At5g05960 (AT5G05960 protein), Arabidopsis thaliana [AT5G05960]

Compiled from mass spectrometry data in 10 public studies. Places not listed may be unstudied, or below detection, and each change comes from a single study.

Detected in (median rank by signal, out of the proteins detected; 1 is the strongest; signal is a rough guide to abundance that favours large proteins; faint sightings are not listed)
• leaf  #2200 of 4300 (1 study)
• seedling  #3000 of 6300 (3 studies, 720 to 4200)
• root  #3400 of 7100 (2 studies, 3100 to 3800)
• whole plant  #3700 of 7600 (2 studies, 3300 to 4000)

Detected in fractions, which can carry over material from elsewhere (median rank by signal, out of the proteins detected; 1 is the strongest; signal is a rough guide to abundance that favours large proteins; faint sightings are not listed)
• rosette, apoplast  #19 of 820 (1 study)

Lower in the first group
• pNHP1 line vs wild type [leaves of 28-day-old Arabidopsis thaliana plants]: 1.7-fold (n=3)
• carbon starvation vs control with carbon [Arabidopsis thaliana Col-0 plants]: 1.6-fold (n=4)
• carbon starvation vs control with carbon, in atg7 knockout [Arabidopsis thaliana plants]: 2.4-fold (n=4)